**RPL22 – Ribosomal protein L22, Canis lupus**

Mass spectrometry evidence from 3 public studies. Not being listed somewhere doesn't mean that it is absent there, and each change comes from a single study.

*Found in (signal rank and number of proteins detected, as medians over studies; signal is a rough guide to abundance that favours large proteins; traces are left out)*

  endothelial colony-forming cells; rank 380 of 7200 (1 study)

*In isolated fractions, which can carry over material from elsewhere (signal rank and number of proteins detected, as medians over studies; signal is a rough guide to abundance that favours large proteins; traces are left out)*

  dog uterine stromal cells, extracellular vesicles; rank 95 of 2200 (1 study)
  duodenum, mucus; rank 220 of 3300 (1 study)
  jejunum, mucus; rank 260 of 3500 (1 study)
  ileum, mucus; rank 300 of 3100 (1 study)
  cecum, mucus; rank 280 of 2700 (1 study)
  distal colon, mucus; rank 340 of 3600 (1 study)
  proximal colon, mucus; rank 430 of 3200 (1 study)